**Mus musculus Rsad2 (S-adenosylmethionine-dependent nucleotide dehydratase RSAD2)**

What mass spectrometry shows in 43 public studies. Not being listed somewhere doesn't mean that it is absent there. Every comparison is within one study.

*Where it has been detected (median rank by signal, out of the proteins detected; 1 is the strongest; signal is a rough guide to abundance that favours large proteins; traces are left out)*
reticulocytes	#220 of 2000 (1 study)
liver sinusoidal endothelial cells	#670 of 6500 (1 study)
hepatocytes	#1700 of 7100 (2 studies, 520 to 2800)
lung neutrophils	#1400 of 4200 (1 study)
immortalized macrophages	#1900 of 4900 (1 study)
bone marrow-derived macrophages	#2200 of 6500 (3 studies, 1500 to 3800)
bone marrow-derived dendritic cells (Mus musculus with Murine coronavirus)	#1400 of 2600 (1 study)
BV-2 cells	#2500 of 6100 (2 studies, 1900 to 3100)
bone marrow	#2800 of 7600 (2 studies, 2300 to 3300)
spleen	#3200 of 7800 (6 studies, 1500 to 5600)
pelvis	#2900 of 6100 (1 study)
femur	#3200 of 6200 (1 study)
forearm bone	#3300 of 6400 (1 study)
liver	#4900 of 8600 (3 studies, 2400 to 5700)
glomeruli	#6600 of 9700 (1 study)

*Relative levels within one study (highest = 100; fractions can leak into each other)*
spleen 100, bone marrow 89, small intestine 32

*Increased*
membrane fraction of bone marrow cells from INR leukemic mice cultured ex vivo | methyl beta-cyclodextrin (24 h) vs vehicle | 1.9× (n=3)
membrane fraction of bone marrow cells from INR leukemic mice co-cultured with bone marrow endothelial cells | Compound 27 Elovl1 inhibitor (7 days) vs vehicle | 2.2× (n=3)
GM-CSF-induced bone marrow-derived dendritic cells from mice | MHV-A59 infection (16 h) vs mock | 3.9× (n=3)
GM-CSF-induced bone marrow-derived dendritic cells from mice | MHV-A59 infection (24 h) vs mock | 8.6× (n=3)
bone marrow-derived macrophages from mice | LPS (6 h) vs untreated, wild type | 6× (n=3)
bone marrow-derived macrophages from mice | LPS (24 h) vs untreated, wild type | 2.6× (n=3)
bone marrow-derived macrophages of C57BL/6 mice differentiated in culture with CSF1 | LPS vs untreated | 230× (n=3)
bone marrow-derived macrophages differentiated in vitro with M-CSF from C57BL/6J mice | LPS (10 ng/ml, 24 h) vs untreated | 39× (n=4)
20,000×g organelle pellet of bone marrow-derived macrophages from mice | Spg11 knockout vs wild type, both after LPS priming and intracellular LPS | 1.5× (n=4)
primary hepatocytes isolated from mouse liver, cultured | Lrrc58 siRNA B vs scramble siRNA | 1.4× (n=5)
immortalized adult-derived mouse microglial (IMG) cells | LPS (24 h) vs untreated, in Kdm5b knockout cells | 3.4× (n=3)
immortalized mouse macrophages with CRISPR MARCKS knockout | LPS (6 h) vs untreated, in MARCKS knockout cells | 2.4× (n=3)
kidney of adult male C57BL/6 mice | sepsis-associated acute kidney injury vs sepsis without kidney injury, both 24 h after LPS | 100× (n=6)
liver of mice | CDAHFD vs regular chow | quantified only in CDAHFD (n=6)
liver of mice fed a choline-deficient, L-amino acid-defined, high-fat diet | CGI-58 ASO vs control ASO, both on CDAHFD | 2.8× (n=6)
liver of mice | HPRT1 DsiRNA lipid nanoparticles vs no lipid nanoparticles, wild type | quantified only in WT HPRT1 LNP (n=3)
liver of mice | HPRT1 DsiRNA lipid nanoparticles vs no lipid nanoparticles, LDLR knockout | quantified only in LDLR-/- HPRT1 LNP (n=3)
cytoplasmic fraction of livers from 3-month-old C57BL/6 mice | hepatocyte-specific Atg7 knockout vs control | 87×
cytoplasmic fraction of livers from 3-month-old C57BL/6 mice | hepatocyte Atg7 knockout with p62 S351A vs control | 53×
cytoplasmic fraction of livers from 3-month-old C57BL/6 mice | hepatocyte Atg7 knockout with p62 T352A vs control | 79×
liver of mice | high-fat diet vs normal chow diet | 2.4× (n=8)
mouse macrophages in culture | Neisseria OMVs (50 µg/mL, 24 h) vs PBS | 17× (n=3)
macrophages differentiated in culture from mouse Hoxb8 progenitors with M-CSF | LPS (100 ng/ml, 24 h) vs untrained | 43× (n=4)
macrophages differentiated in culture from mouse Hoxb8 progenitors with M-CSF | poly(I:C) (10 µg/ml, 24 h) vs untrained | 42× (n=4)
pancreas of mice | cerulein-induced acute pancreatitis vs sham | quantified only in AP (n=6)
cultured NG2-positive pericytes from mouse skin | siRNA knockdown vs negative control siRNA | 4.7× (n=3)
primary hepatocytes isolated from liver of adult male C57BL/6NTac mice and 2D-cultured vs liver of adult male C57BL/6NTac mice | 24 h 2D culture of primary hepatocytes vs whole liver | quantified only in Cultured 24 h (n=8)
mouse RAW264.7 macrophage cell line | IFN-γ and LPS (24 h) vs untreated | 54× (n=3, technical repeats)
RAW264.7-Dox-Cas9 mouse macrophage cells with Cas9 induced by doxycycline | LPS vs untreated, in ROSA control knockout cells | 14× (n=3)

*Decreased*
tibial bone marrow of adult male C57BL/6JCrl mice | adenine-induced chronic kidney disease vs control diet, both vehicle-treated | 1.6× (n=5)
bone marrow-derived macrophages differentiated in vitro with M-CSF from C57BL/6J mice | LPS plus dexamethasone vs LPS alone (24 h) | 7.5× (n=4)
Hoxb8-immortalized myeloid progenitors from C57BL/6 mice differentiated into macrophages in culture | CCDC134 knockout vs control sgRen | 1.5× (n=4)
immortalized adult-derived mouse microglial (IMG) cells | Kdm5b knockout pool vs wild type, both with LPS for 24 h | 2.1× (n=3)
preosteoclasts derived from mouse bone marrow cells cultured with M-CSF | RANKL vs no RANKL, both with M-CSF and arginine | 1.8× (n=4)
sorted blood reticulocytes of mice | Ube2h conditional knockout (Vav1-Cre) vs wild type | 1.7× (n=3)
spleen of C57BL/6J mice | 8 weeks vs 4 weeks of age | 1.9× (n=10)